## Jam3 Junctional adhesion molecule C, Mus musculus [Q9D8B7]

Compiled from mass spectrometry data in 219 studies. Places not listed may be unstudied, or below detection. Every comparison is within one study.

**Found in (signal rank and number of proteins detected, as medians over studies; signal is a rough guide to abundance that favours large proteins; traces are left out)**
sciatic nerve: rank 480 of 5500 (6 studies, 240 to 2100)
kidney glomerulus: rank 880 of 8800 (1 study)
dorsal root ganglion: rank 1100 of 7900 (3 studies, 570 to 1700)
glomerulus: rank 1100 of 6200 (4 studies, 780 to 3900)
thalamus: rank 1400 of 8800 (1 study)
mesangial cells: rank 930 of 3500 (1 study)
circle of Willis: rank 1000 of 4000 (1 study)
glomerular endothelial cells: rank 1100 of 4000 (1 study)
muscle: rank 1100 of 3500 (1 study)
spinal cord: rank 1200 of 3300 (5 studies, 520 to 2100)
urine: rank 730 of 1200 (2 studies, 230 to 1200)
neural stem cells: rank 1600 of 6000 (2 studies, 1100 to 2200)
lens: rank 1200 of 3100 (2 studies, 1000 to 1300)
brain endothelial cells: rank 1900 of 7200 (1 study)
thoracic aorta: rank 2000 of 7900 (1 study)
glomeruli: rank 2300 of 9700 (1 study)
cortex: rank 1700 of 5400 (2 studies, 700 to 2700)
lens fiber cells: rank 1100 of 2300 (1 study)
cerebrospinal fluid: rank 1100 of 2100 (2 studies, 840 to 1300)
ventral tegmental area: rank 1400 of 3200 (1 study)
superior mesenteric artery: rank 1200 of 2400 (1 study)
cardiomyocytes: rank 1800 of 5500 (1 study)
corpus callosum: rank 1800 of 5100 (2 studies, 690 to 2800)
cerebellum: rank 1800 of 5500 (7 studies, 1400 to 3400)
GT1-7 cells: rank 1600 of 3700 (1 study)
brain: rank 2000 of 5800 (30 studies, middle half 1500 to 2400)
striatum: rank 1900 of 5200 (6 studies, 1300 to 2400)
MII oocytes: rank 1900 of 5200 (2 studies, 810 to 3000)
hippocampus: rank 1800 of 4500 (29 studies, middle half 1300 to 2200)
fibroblasts: rank 2500 of 7900 (1 study)
oocytes: rank 1700 of 3700 (3 studies, 1600 to 2200)
forebrain: rank 2500 of 7600 (1 study)
aorta: rank 1900 of 4200 (2 studies, 1600 to 2200)
peripheral nerve: rank 1600 of 2900 (1 study)
prefrontal cortex: rank 2500 of 6200 (3 studies, 2100 to 2800)
full-grown oocytes: rank 1800 of 3400 (1 study)
paw skin: rank 2700 of 6900 (2 studies, 1200 to 4200)
cerebral cortex: rank 2600 of 6500 (10 studies, middle half 1900 to 3600)
hypothalamus: rank 2600 of 6300 (5 studies, 520 to 3300)
muscle stem cells: rank 2500 of 5900 (2 studies, 2400 to 2700)
colon: rank 2900 of 7500 (3 studies, 2200 to 4500)
primary myoblasts: rank 2200 of 4100 (1 study)
testis: rank 3000 of 7800 (4 studies, 2300 to 3500)
retina: rank 2700 of 6100 (5 studies, 1900 to 3700)
intestine: rank 3200 of 7800 (2 studies)
stomach: rank 3300 of 7700 (3 studies, 2400 to 3600)
kidney tubules: rank 3000 of 6100 (2 studies, 2900 to 3000)
tendon: rank 2300 of 3600 (1 study)
kidney: rank 3200 of 7100 (8 studies, middle half 2500 to 4300)
heart left ventricle: rank 2700 of 5000 (1 study)
astrocytes: rank 3300 of 6800 (2 studies, 1900 to 4600)
embryo: rank 3000 of 5400 (2 studies, 2500 to 3400)
spermatocytes: rank 3400 of 7000 (1 study)
heart: rank 2600 of 4200 (4 studies, 810 to 3300)
podocytes: rank 3500 of 7400 (1 study)
ovary: rank 3400 of 6900 (2 studies, 3400 to 3500)
neural retina: rank 3400 of 6200 (2 studies, 2500 to 4300)
tenocytes: rank 3400 of 6200 (1 study)
somites: rank 3800 of 7500 (1 study)
jejunum: rank 4000 of 7600 (2 studies, 2000 to 5900)
microglia: rank 3700 of 6700 (6 studies, 2500 to 5100)
large intestine: rank 3900 of 7300 (1 study)
spinal cord stem cell cultures: rank 3200 of 4900 (1 study)
subcutaneous adipose tissue: rank 4300 of 8700 (1 study)
right ventricle: rank 3200 of 4800 (2 studies, 3100 to 3300)
B16-F10 cells: rank 4000 of 7400 (1 study)
embryonic fibroblasts: rank 3900 of 6800 (12 studies, middle half 3300 to 4200)
cortical astrocytes: rank 3800 of 6500 (1 study)
subcutaneous white adipose tissue: rank 4000 of 7100 (2 studies, 3800 to 4200)
ileum: rank 3700 of 6100 (1 study)
visceral adipose tissue: rank 4500 of 8700 (1 study)
brown adipose tissue: rank 3800 of 6100 (3 studies, 3600 to 4200)
cardiac outflow tract: rank 3800 of 6200 (1 study)
calvarial osteoblasts: rank 3400 of 4800 (1 study)
liver: rank 5000 of 11000 (1 study)
left ventricle: rank 3400 of 5100 (2 studies, 3300 to 3600)
bEnd.3 cells: rank 3600 of 5600 (1 study)
gonadal white adipocytes: rank 4300 of 7600 (1 study)
head: rank 3700 of 5800 (1 study)
round spermatids: rank 4200 of 7000 (1 study)
lung fibroblasts: rank 4200 of 7100 (1 study)
anterior presomitic mesoderm: rank 4500 of 7500 (1 study)
spleen: rank 4900 of 8300 (1 study)
lung: rank 5100 of 8800 (4 studies, 2900 to 5800)
posterior presomitic mesoderm: rank 4900 of 7400 (1 study)
primary neurons: rank 6400 of 9200 (1 study)

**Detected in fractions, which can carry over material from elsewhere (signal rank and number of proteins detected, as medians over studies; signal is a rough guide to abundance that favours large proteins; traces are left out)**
brain and spinal cord, myelin: rank 160 of 4400 (1 study)
embryonic stem cells, cell surface: rank 150 of 1000 (1 study)
brain, myelin: rank 150 of 840 (4 studies, 70 to 160)
sciatic nerve, myelin: rank 190 of 1000 (1 study)
spinal cord, insoluble fraction: rank 540 of 3800 (1 study)
B16-F1R2 cells, extracellular vesicles: rank 360 of 1500 (1 study)
retina, membranes: rank 860 of 4200 (1 study)
hippocampus, synaptosomes: rank 990 of 5600 (2 studies, 270 to 1700)
small intestinal epithelial cells, membranes: rank 1100 of 6400 (1 study)
brain, membranes: rank 930 of 4000 (2 studies, 530 to 1300)
brain microvessels, microvascular fragments: rank 1400 of 9100 (1 study)
hippocampus, P2 membrane fraction: rank 850 of 2900 (1 study)
striatum, synaptosomes: rank 1700 of 7800 (1 study)
bone marrow, membranes: rank 1900 of 8900 (1 study)
gonadal white adipocytes, culture medium: rank 1900 of 6900 (1 study)
cerebral cortex, synaptosomes: rank 2100 of 8100 (1 study)

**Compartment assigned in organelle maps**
plasma membrane: cortical neurons

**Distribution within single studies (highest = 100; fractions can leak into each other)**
brain 100, kidney 20, liver 8
brain 100, kidney 23, liver 22
brain 100, subcutaneous white adipose tissue 34, stomach 28, large intestine 21
sciatic nerve 100, dorsal spinal cord 37, dorsal root ganglion 36, paw skin 2
fractions of neural stem cells: nucleus 100, whole 82, cytosol 35

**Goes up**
Compound 27 Elovl1 inhibitor (7 days) vs vehicle — membrane fraction of bone marrow cells from INR leukemic mice co-cultured with bone marrow endothelial cells — 1.5-fold (n=3)
aged vs postnatal day 25 — brain of mice — 2.4-fold (n=3)
4 weeks vs 1 week of age — brain of C57BL/6J mice — 6.4-fold (n=9)
CYLD-deficient vs wild-type, day 3 of reprogramming — mouse embryonic fibroblasts and early iPSC colonies during reprogramming with Yamanaka factors — 2-fold (n=3)
CYLD-deficient vs wild-type, day 4 of reprogramming — mouse embryonic fibroblasts and early iPSC colonies during reprogramming with Yamanaka factors — 1.6-fold (n=3)
postnatal day 10 vs day 5 — oocytes isolated from mouse ovaries — 2-fold (n=6)
ERK inhibitor (24 h) vs DMSO — primary myoblasts isolated from mouse gastrocnemius muscle and expanded in culture — 2-fold (n=3)
14-week-old vs 4-week-old females — sciatic nerve of C57BL/6J mice — 1.5-fold (n=3)
glutamatergic neuron-specific Fbxo7 knockout vs wild type — synaptic membrane fraction from striatum of mice — 1.6-fold (n=3)

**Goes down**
blastocyst vs full-grown oocyte — blastocysts from C57BL/6J female x PWK/PhJ male mice, cultured in vitro from 8-cell embryos vs full-grown oocytes of C57BL/6J female mice — quantified only in Full-grown oocyte (n=2)
day 3 vs day 0 of reprogramming, wild-type — mouse embryonic fibroblasts and early iPSC colonies during reprogramming with Yamanaka factors — 2.2-fold (n=3)
day 3 vs day 0 of reprogramming, CYLD-deficient — mouse embryonic fibroblasts and early iPSC colonies during reprogramming with Yamanaka factors — 1.7-fold (n=3)
medium from Atg7 knockout adipocytes vs medium from wild type adipocytes, both on high-fat diet — medium conditioned for 24 h by gonadal white adipose tissue adipocytes from high-fat-diet-fed mice — 2.5-fold (n=4)
bleomycin-induced fibrosis at day 28 vs healthy day 0 — lung tissue of mice — 1.6-fold (n=4)
spared nerve injury vs sham surgery, 14 days after — sciatic nerve of 4-week-old male mice — 1.7-fold (n=6)
smooth muscle-specific LRP1 knockout vs wild type — superior mesenteric artery of 14-week-old mice — 2.9-fold (n=4)

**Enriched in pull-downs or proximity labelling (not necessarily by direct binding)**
astrocyte TurboID pull-down vs tdTomato control pull-down, both PBS-injected — streptavidin pull-downs of biotinylated proteins from cortex of adult mice with astrocyte-specific AAV expression — 3.3-fold (n=3)
astrocyte TurboID pull-down vs tdTomato control pull-down, both LPS-injected — streptavidin pull-downs of biotinylated proteins from cortex of adult mice with astrocyte-specific AAV expression — 5.2-fold (n=3)
FZD4-BioID pull-down vs GFP-BioID pull-down — streptavidin pull-downs of V5-FZD4-BioID from mouse bEnd.3 brain endothelial cells vs streptavidin pull-downs of GFP-BioID from mouse bEnd.3 brain endothelial cells — quantified only in FZD4 bait (n=2)
B2 SINE 3' fragment RNA pull-down vs biotin-only pull-down — sciatic nerve axoplasm of mice, pulled down with biotinylated RNA — 2.3-fold (n=3)

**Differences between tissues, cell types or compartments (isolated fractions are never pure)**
kidney vs brain — Mus musculus — 5-fold lower (n=2)
kidney vs brain — Mus musculus — 4.5-fold lower (n=2)
liver vs brain — Mus musculus — 12-fold lower (n=2)
liver vs brain — Mus musculus — 4.6-fold lower (n=2)
nucleus vs cytosol — mouse neural stem cells — 2.8-fold higher (n=4)
outer nuclear layer vs photoreceptor segments, in control mice — Mus musculus — 2.6-fold higher (n=6)